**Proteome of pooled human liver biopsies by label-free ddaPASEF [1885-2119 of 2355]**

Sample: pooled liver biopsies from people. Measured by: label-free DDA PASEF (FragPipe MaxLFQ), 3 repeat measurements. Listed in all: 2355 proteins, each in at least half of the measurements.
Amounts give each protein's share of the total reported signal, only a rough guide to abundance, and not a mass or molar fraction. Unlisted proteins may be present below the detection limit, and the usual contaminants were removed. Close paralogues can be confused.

| rank | gene | description | share (ppm) | found in |
| --- | --- | --- | --- | --- |
| 1885 | NID1 | Nidogen-1 | 28 | 3/3 |
| 1886 | TAT | Tyrosine aminotransferase | 28 | 3/3 |
| 1887 | UFD1 | Ubiquitin recognition factor in ER-associated degradation protein 1 | 28 | 2/3 |
| 1888 | PGLYRP2 | N-acetylmuramoyl-L-alanine amidase | 28 | 3/3 |
| 1889 | APPL1 | DCC-interacting protein 13-alpha | 28 | 3/3 |
| 1890 | EIF3J | Eukaryotic translation initiation factor 3 subunit J | 28 | 3/3 |
| 1891 | CA14 | Carbonic anhydrase 14 | 27 | 3/3 |
| 1892 | ISOC2 | Isochorismatase domain-containing protein 2 | 27 | 3/3 |
| 1893 | CSNK2A1 | Casein kinase II subunit alpha | 27 | 3/3 |
| 1894 | MCEE | Methylmalonyl-CoA epimerase, mitochondrial | 27 | 3/3 |
| 1895 | RDH10 | Retinol dehydrogenase 10 | 27 | 3/3 |
| 1896 | ATP6V1H | V-type proton ATPase subunit H | 27 | 3/3 |
| 1897 | BCAM | Basal cell adhesion molecule | 27 | 3/3 |
| 1898 | ATP2B1 | Plasma membrane calcium-transporting ATPase 1 | 27 | 3/3 |
| 1899 | MOV10 | Helicase MOV-10 | 27 | 3/3 |
| 1900 | MYO1F | Unconventional myosin-If | 27 | 3/3 |
| 1901 | RAD23A | UV excision repair protein RAD23 homolog A | 27 | 3/3 |
| 1902 | HUWE1 | E3 ubiquitin-protein ligase HUWE1 | 27 | 3/3 |
| 1903 | DPP4 | Dipeptidyl peptidase 4 | 27 | 3/3 |
| 1904 | SRP54 | Signal recognition particle subunit SRP54 | 27 | 3/3 |
| 1905 | KPNA6 | Importin subunit alpha-7 | 27 | 2/3 |
| 1906 | SLC35D1 | Nucleotide sugar transporter SLC35D1 | 27 | 3/3 |
| 1907 | ADD3 | Gamma-adducin | 27 | 2/3 |
| 1908 | FMO4 | Dimethylaniline monooxygenase [N-oxide-forming] 4 | 27 | 3/3 |
| 1909 | DNAJC3 | DnaJ homolog subfamily C member 3 | 27 | 3/3 |
| 1910 | MAP2K2 | Dual specificity mitogen-activated protein kinase kinase 2 | 27 | 3/3 |
| 1911 | DSG2 | Desmoglein-2 | 27 | 3/3 |
| 1912 | CDV3 | Protein CDV3 homolog | 27 | 3/3 |
| 1913 | PI4KA | Phosphatidylinositol 4-kinase alpha | 27 | 3/3 |
| 1914 | NDUFA7 | NADH dehydrogenase [ubiquinone] 1 alpha subcomplex subunit 7 | 27 | 3/3 |
| 1915 | TAGLN | Transgelin | 27 | 3/3 |
| 1916 | S100A8 | Protein S100-A8 | 27 | 3/3 |
| 1917 | PNPT1 | Polyribonucleotide nucleotidyltransferase 1, mitochondrial | 27 | 3/3 |
| 1918 | HMBS | Porphobilinogen deaminase | 27 | 3/3 |
| 1919 | APOL3 | Apolipoprotein L3 | 26 | 3/3 |
| 1920 | TNS3 | Tensin-3 | 26 | 3/3 |
| 1921 | ATL2 | Atlastin-2 | 26 | 3/3 |
| 1922 | FXR1 | RNA-binding protein FXR1 | 26 | 3/3 |
| 1923 | RBM47 | RNA-binding protein 47 | 26 | 3/3 |
| 1924 | FOXRED1 | FAD-dependent oxidoreductase domain-containing protein 1 | 26 | 3/3 |
| 1925 | SCD | Stearoyl-CoA desaturase | 26 | 3/3 |
| 1926 | STXBP2 | Syntaxin-binding protein 2 | 26 | 2/3 |
| 1927 | TBC1D17 | TBC1 domain family member 17 | 26 | 3/3 |
| 1928 | ATP11C | Phospholipid-transporting ATPase IG | 26 | 3/3 |
| 1929 | COPG2 | Coatomer subunit gamma-2 | 26 | 2/3 |
| 1930 | SMC3 | Structural maintenance of chromosomes protein 3 | 26 | 3/3 |
| 1931 | AKAP1 | A-kinase anchor protein 1, mitochondrial | 26 | 3/3 |
| 1932 | STX4 | Syntaxin-4 | 26 | 3/3 |
| 1933 | CNN2 | Calponin-2 | 26 | 3/3 |
| 1934 | EIF2B4 | Translation initiation factor eIF2B subunit delta | 26 | 3/3 |
| 1935 | ABCD1 | ATP-binding cassette sub-family D member 1 | 26 | 3/3 |
| 1936 | EIF2B5 | Translation initiation factor eIF2B subunit epsilon | 26 | 3/3 |
| 1937 | PFKFB1 | 6-phosphofructo-2-kinase/fructose-2,6-bisphosphatase 1 | 26 | 3/3 |
| 1938 | MRPL37 | Large ribosomal subunit protein mL37 | 26 | 2/3 |
| 1939 | RFTN1 | Raftlin | 26 | 3/3 |
| 1940 | ABI1 | Abl interactor 1 | 26 | 3/3 |
| 1941 | ETNPPL | Ethanolamine-phosphate phospho-lyase | 26 | 3/3 |
| 1942 | SERPINB9 | Serpin B9 | 26 | 3/3 |
| 1943 | EIF2B2 | Translation initiation factor eIF2B subunit beta | 26 | 3/3 |
| 1944 | TM9SF3 | Transmembrane 9 superfamily member 3 | 26 | 3/3 |
| 1945 | PCNP | PEST proteolytic signal-containing nuclear protein | 26 | 3/3 |
| 1946 | SART3 | Spliceosome associated factor 3, U4/U6 recycling protein | 26 | 3/3 |
| 1947 | NHLRC3 | NHL repeat-containing protein 3 | 26 | 3/3 |
| 1948 | TMEM245 | Transmembrane protein 245 | 26 | 3/3 |
| 1949 | TSFM | Elongation factor Ts, mitochondrial | 26 | 2/3 |
| 1950 | SRSF10 | Serine/arginine-rich splicing factor 10 | 26 | 3/3 |
| 1951 | ALG5 | Dolichyl-phosphate beta-glucosyltransferase | 25 | 3/3 |
| 1952 | SSB | Lupus La protein | 25 | 3/3 |
| 1953 | PABPN1 | Polyadenylate-binding protein 2 | 25 | 3/3 |
| 1954 | METAP2 | Methionine aminopeptidase 2 | 25 | 3/3 |
| 1955 | ZFR | Zinc finger RNA-binding protein | 25 | 3/3 |
| 1956 | EARS2 | Nondiscriminating glutamyl-tRNA synthetase EARS2, mitochondrial | 25 | 3/3 |
| 1957 | IGSF8 | Immunoglobulin superfamily member 8 | 25 | 2/3 |
| 1958 | GMDS | GDP-mannose 4,6 dehydratase | 25 | 3/3 |
| 1959 | BAIAP2 | BAR/IMD domain-containing adapter protein 2 | 25 | 3/3 |
| 1960 | SUPV3L1 | ATP-dependent RNA helicase SUPV3L1, mitochondrial | 25 | 3/3 |
| 1961 | U2AF1 | Splicing factor U2AF 35 kDa subunit | 25 | 3/3 |
| 1962 | CNRIP1 | CB1 cannabinoid receptor-interacting protein 1 | 25 | 3/3 |
| 1963 | HEXIM1 | Protein HEXIM1 | 25 | 3/3 |
| 1964 | MYL2 | Myosin regulatory light chain 2, ventricular/cardiac muscle isoform | 25 | 3/3 |
| 1965 | SUGCT | Succinyl-CoA:glutarate CoA-transferase | 25 | 3/3 |
| 1966 | LAD1 | Ladinin-1 | 25 | 3/3 |
| 1967 | LAMP1 | Lysosome-associated membrane glycoprotein 1 | 25 | 3/3 |
| 1968 | ARAF | Serine/threonine-protein kinase A-Raf | 25 | 3/3 |
| 1969 | VPS26B | Vacuolar protein sorting-associated protein 26B | 25 | 3/3 |
| 1970 | AGFG2 | Arf-GAP domain and FG repeat-containing protein 2 | 25 | 3/3 |
| 1971 | KDSR | 3-ketodihydrosphingosine reductase | 25 | 3/3 |
| 1972 | RAI14 | Ankycorbin | 25 | 2/3 |
| 1973 | ANP32B | Acidic leucine-rich nuclear phosphoprotein 32 family member B | 25 | 3/3 |
| 1974 | TPR | Nucleoprotein TPR | 24 | 3/3 |
| 1975 | RRAS2 | Ras-related protein R-Ras2 | 24 | 3/3 |
| 1976 | CALU | Calumenin | 24 | 2/3 |
| 1977 | AIMP2 | Aminoacyl tRNA synthase complex-interacting multifunctional protein 2 | 24 | 3/3 |
| 1978 | LARP4 | La-related protein 4 | 24 | 3/3 |
| 1979 | SDR39U1 | Epimerase family protein SDR39U1 | 24 | 3/3 |
| 1980 | BAX | Apoptosis regulator BAX | 24 | 3/3 |
| 1981 | FKBP15 | FK506-binding protein 15 | 24 | 3/3 |
| 1982 | RANBP1 | Ran-specific GTPase-activating protein | 24 | 2/3 |
| 1983 | DLG1 | Disks large homolog 1 | 24 | 3/3 |
| 1984 | OGFR | Opioid growth factor receptor | 24 | 3/3 |
| 1985 | EPS15L1 | Epidermal growth factor receptor substrate 15-like 1 | 24 | 2/3 |
| 1986 | ARF5 | ADP-ribosylation factor 5 | 24 | 3/3 |
| 1987 | HSPA4L | Heat shock 70 kDa protein 4L | 24 | 3/3 |
| 1988 | SLC25A42 | Mitochondrial coenzyme A transporter SLC25A42 | 24 | 3/3 |
| 1989 | CTSF | Cathepsin F | 24 | 3/3 |
| 1990 | ANG | Angiogenin | 24 | 3/3 |
| 1991 | IDI1 | Isopentenyl-diphosphate Delta-isomerase 1 | 24 | 3/3 |
| 1992 | SMC1A | Structural maintenance of chromosomes protein 1A | 24 | 3/3 |
| 1993 | BLVRA | Biliverdin reductase A | 24 | 3/3 |
| 1994 | MPDZ | Multiple PDZ domain protein | 24 | 3/3 |
| 1995 | GIT2 | ARF GTPase-activating protein GIT2 | 24 | 3/3 |
| 1996 | PFKM | ATP-dependent 6-phosphofructokinase, muscle type | 24 | 3/3 |
| 1997 | AS3MT | Arsenite methyltransferase | 24 | 3/3 |
| 1998 | GNA13 | Guanine nucleotide-binding protein subunit alpha-13 | 23 | 3/3 |
| 1999 | BASP1 | Brain acid soluble protein 1 | 23 | 3/3 |
| 2000 | PTPN6 | Tyrosine-protein phosphatase non-receptor type 6 | 23 | 3/3 |
| 2001 | NUTF2 | Nuclear transport factor 2 | 23 | 3/3 |
| 2002 | TARS2 | Threonine--tRNA ligase, mitochondrial | 23 | 3/3 |
| 2003 | ODR4 | Protein odr-4 homolog | 23 | 3/3 |
| 2004 | CUL5 | Cullin-5 | 23 | 3/3 |
| 2005 | HSPA2 | Heat shock-related 70 kDa protein 2 | 23 | 3/3 |
| 2006 | SULT1E1 | Sulfotransferase 1E1 | 23 | 3/3 |
| 2007 | C8B | Complement component C8 beta chain | 23 | 3/3 |
| 2008 | SLIRP | SRA stem-loop-interacting RNA-binding protein, mitochondrial | 23 | 3/3 |
| 2009 | UTRN | Utrophin | 23 | 3/3 |
| 2010 | C8orf82 | UPF0598 protein C8orf82 | 23 | 3/3 |
| 2011 | VPS26C | Vacuolar protein sorting-associated protein 26C | 23 | 3/3 |
| 2012 | UBAP2L | Ubiquitin-associated protein 2-like | 23 | 3/3 |
| 2013 | CISD1 | CDGSH iron-sulfur domain-containing protein 1 | 23 | 3/3 |
| 2014 | FCSK | L-fucose kinase | 23 | 3/3 |
| 2015 | UBQLN2 | Ubiquilin-2 | 23 | 3/3 |
| 2016 | NT5E | 5'-nucleotidase | 23 | 3/3 |
| 2017 | G6PD | Glucose-6-phosphate 1-dehydrogenase | 23 | 3/3 |
| 2018 | ADSS2 | Adenylosuccinate synthetase isozyme 2 | 23 | 2/3 |
| 2019 | KPNA3 | Importin subunit alpha-4 | 23 | 3/3 |
| 2020 | PRPS2 | Ribose-phosphate pyrophosphokinase 2 | 23 | 2/3 |
| 2021 | SFXN4 | Sideroflexin-4 | 23 | 3/3 |
| 2022 | IPO7 | Importin-7 | 23 | 3/3 |
| 2023 | SLC39A7 | Zinc transporter SLC39A7 | 23 | 2/3 |
| 2024 | NEK9 | Serine/threonine-protein kinase Nek9 | 23 | 3/3 |
| 2025 | GSTT2 | Glutathione S-transferase theta-2 | 23 | 2/3 |
| 2026 | MYOM2 | Myomesin-2 | 22 | 3/3 |
| 2027 | SF3A3 | Splicing factor 3A subunit 3 | 22 | 3/3 |
| 2028 | SOWAHC | Ankyrin repeat domain-containing protein SOWAHC | 22 | 3/3 |
| 2029 | TRIM21 | E3 ubiquitin-protein ligase TRIM21 | 22 | 3/3 |
| 2030 | MT2A | Metallothionein-2 | 22 | 3/3 |
| 2031 | TBXAS1 | Thromboxane-A synthase | 22 | 2/3 |
| 2032 | EIF4G2 | Eukaryotic translation initiation factor 4 gamma 2 | 22 | 3/3 |
| 2033 | UBA7 | Ubiquitin-like modifier-activating enzyme 7 | 22 | 3/3 |
| 2034 | KPNA4 | Importin subunit alpha-3 | 22 | 3/3 |
| 2035 | PAFAH1B2 | Platelet-activating factor acetylhydrolase IB subunit alpha2 | 22 | 3/3 |
| 2036 | PDCD6 | Programmed cell death protein 6 | 22 | 2/3 |
| 2037 | TIPRL | TIP41-like protein | 22 | 3/3 |
| 2038 | CUL2 | Cullin-2 | 22 | 3/3 |
| 2039 | EIF2B1 | Translation initiation factor eIF2B subunit alpha | 22 | 3/3 |
| 2040 | TCEA1 | Transcription elongation factor A protein 1 | 22 | 3/3 |
| 2041 | ACTN3 | Alpha-actinin-3 | 22 | 3/3 |
| 2042 | SNAP23 | Synaptosomal-associated protein 23 | 22 | 3/3 |
| 2043 | PXN | Paxillin | 22 | 2/3 |
| 2044 | OS9 | Protein OS-9 | 22 | 3/3 |
| 2045 | NFKB1 | Nuclear factor NF-kappa-B p105 subunit | 22 | 3/3 |
| 2046 | CES3 | Carboxylesterase 3 | 22 | 3/3 |
| 2047 | HSPH1 | Heat shock protein 105 kDa | 22 | 3/3 |
| 2048 | THRAP3 | Thyroid hormone receptor-associated protein 3 | 22 | 3/3 |
| 2049 | SIRT3 | NAD-dependent protein deacetylase sirtuin-3, mitochondrial | 22 | 2/3 |
| 2050 | ATPAF2 | ATP synthase mitochondrial F1 complex assembly factor 2 | 22 | 3/3 |
| 2051 | MFN2 | Mitofusin-2 | 22 | 3/3 |
| 2052 | CFI | Complement factor I | 22 | 3/3 |
| 2053 | F13A1 | Coagulation factor XIII A chain | 22 | 3/3 |
| 2054 | UBE3A | Ubiquitin-protein ligase E3A | 21 | 3/3 |
| 2055 | CACYBP | Calcyclin-binding protein | 21 | 3/3 |
| 2056 | GYS1 | Glycogen [starch] synthase, muscle | 21 | 3/3 |
| 2057 | NARS2 | Asparaginyl-tRNA synthetase | 21 | 3/3 |
| 2058 | NME3 | Nucleoside diphosphate kinase 3 | 21 | 2/3 |
| 2059 | SVIL | Supervillin | 21 | 3/3 |
| 2060 | EGFR | Epidermal growth factor receptor | 21 | 3/3 |
| 2061 | SPATA20 | Spermatogenesis-associated protein 20 | 21 | 2/3 |
| 2062 | MYH11 | Myosin-11 | 21 | 3/3 |
| 2063 | CROT | Peroxisomal carnitine O-octanoyltransferase | 21 | 3/3 |
| 2064 | TWF2 | Twinfilin-2 | 21 | 3/3 |
| 2065 | ABCC3 | ATP-binding cassette sub-family C member 3 | 21 | 3/3 |
| 2066 | SUGT1 | Protein SGT1 homolog | 21 | 3/3 |
| 2067 | PEX14 | Peroxisomal membrane protein PEX14 | 21 | 3/3 |
| 2068 | TUBB6 | Tubulin beta-6 chain | 21 | 3/3 |
| 2069 | CLPTM1L | Lipid scramblase CLPTM1L | 21 | 3/3 |
| 2070 | SUN2 | SUN domain-containing protein 2 | 21 | 3/3 |
| 2071 | ALG2 | Alpha-1,3/1,6-mannosyltransferase ALG2 | 21 | 3/3 |
| 2072 | RTN4IP1 | NAD(P)H oxidoreductase RTN4IP1, mitochondrial | 21 | 3/3 |
| 2073 | PAFAH2 | Platelet-activating factor acetylhydrolase 2, cytoplasmic | 21 | 3/3 |
| 2074 | SEH1L | Nucleoporin SEH1 | 21 | 3/3 |
| 2075 | ATE1 | Arginyl-tRNA--protein transferase 1 | 21 | 3/3 |
| 2076 | SKIC8 | Superkiller complex protein 8 | 20 | 3/3 |
| 2077 | STARD5 | StAR-related lipid transfer protein 5 | 20 | 2/3 |
| 2078 | PAXX | Protein PAXX | 20 | 3/3 |
| 2079 | TMEM135 | Transmembrane protein 135 | 20 | 3/3 |
| 2080 | CORO7 | Coronin-7 | 20 | 2/3 |
| 2081 | CPSF7 | Cleavage and polyadenylation specificity factor subunit 7 | 20 | 3/3 |
| 2082 | THUMPD1 | THUMP domain-containing protein 1 | 20 | 3/3 |
| 2083 | TOR1AIP2 | Torsin-1A-interacting protein 2 | 20 | 3/3 |
| 2084 | MRPS31 | Small ribosomal subunit protein mS31 | 20 | 3/3 |
| 2085 | SLC30A7 | Zinc transporter 7 | 20 | 2/3 |
| 2086 | CHID1 | Chitinase domain-containing protein 1 | 20 | 2/3 |
| 2087 | HDAC1 | Histone deacetylase 1 | 20 | 3/3 |
| 2088 | MST1 | Hepatocyte growth factor-like protein | 20 | 3/3 |
| 2089 | TBK1 | Serine/threonine-protein kinase TBK1 | 20 | 2/3 |
| 2090 | ACTL6A | Actin-like protein 6A | 20 | 3/3 |
| 2091 | FAF2 | FAS-associated factor 2 | 20 | 3/3 |
| 2092 | DNPH1 | 5-hydroxymethyl-dUMP N-hydrolase | 20 | 3/3 |
| 2093 | GPRC5C | G-protein coupled receptor family C group 5 member C | 20 | 3/3 |
| 2094 | L3HYPDH | Trans-3-hydroxy-L-proline dehydratase | 20 | 3/3 |
| 2095 | PLXNB2 | Plexin-B2 | 20 | 2/3 |
| 2096 | ATP13A1 | Endoplasmic reticulum transmembrane helix translocase | 20 | 3/3 |
| 2097 | CUL4A | Cullin-4A | 20 | 3/3 |
| 2098 | ARHGEF10L | Rho guanine nucleotide exchange factor 10-like protein | 20 | 3/3 |
| 2099 | MTM1 | Myotubularin | 20 | 3/3 |
| 2100 | NDUFS8 | NADH dehydrogenase [ubiquinone] iron-sulfur protein 8, mitochondrial | 20 | 2/3 |
| 2101 | AFM | Afamin | 20 | 3/3 |
| 2102 | SLC25A22 | Mitochondrial glutamate carrier 1 | 20 | 2/3 |
| 2103 | DNM1L | Dynamin-1-like protein | 20 | 3/3 |
| 2104 | PAWR | PRKC apoptosis WT1 regulator protein | 20 | 3/3 |
| 2105 | RABEP1 | Rab GTPase-binding effector protein 1 | 20 | 3/3 |
| 2106 | CELF1 | CUGBP Elav-like family member 1 | 20 | 3/3 |
| 2107 | NUP88 | Nuclear pore complex protein Nup88 | 20 | 3/3 |
| 2108 | MNDA | Myeloid cell nuclear differentiation antigen | 20 | 3/3 |
| 2109 | DCAF8 | DDB1- and CUL4-associated factor 8 | 19 | 3/3 |
| 2110 | RECQL | ATP-dependent DNA helicase Q1 | 19 | 3/3 |
| 2111 | C8A | Complement component C8 alpha chain | 19 | 2/3 |
| 2112 | YTHDF3 | YTH domain-containing family protein 3 | 19 | 3/3 |
| 2113 | CSRP2 | Cysteine and glycine-rich protein 2 | 19 | 3/3 |
| 2114 | ZNF326 | DBIRD complex subunit ZNF326 | 19 | 3/3 |
| 2115 | LGALS3 | Galectin-3 | 19 | 3/3 |
| 2116 | DCTN6 | Dynactin subunit 6 | 19 | 3/3 |
| 2117 | GOLGA2 | Golgin subfamily A member 2 | 19 | 3/3 |
| 2118 | TGOLN2 | Trans-Golgi network integral membrane protein 2 | 19 | 2/3 |
| 2119 | SLC66A2 | Solute carrier family 66 member 2 | 19 | 3/3 |